**At4g03150 (Uncharacterized protein), Arabidopsis thaliana [AT4G03150]**

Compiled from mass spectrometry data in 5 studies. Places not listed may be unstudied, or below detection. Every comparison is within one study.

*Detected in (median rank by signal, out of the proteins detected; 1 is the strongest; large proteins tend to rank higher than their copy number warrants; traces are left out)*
whole plant | rank 2400 of 7700 (2 studies, 1600 to 3200)
seedling | rank 2600 of 6100 (3 studies, 2100 to 3700)

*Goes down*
carbon starvation vs control with carbon — Arabidopsis thaliana Col-0 plants — 1.8-fold (n=4)
nitrogen starvation vs control with nitrogen — Arabidopsis thaliana Col-0 plants — 4.8-fold (n=4)
carbon starvation vs control with carbon, in atg5 knockout — Arabidopsis thaliana plants — 2.1-fold (n=4)
carbon starvation vs control with carbon, in atg7 knockout — Arabidopsis thaliana plants — 3-fold (n=4); this study has 2 more such comparisons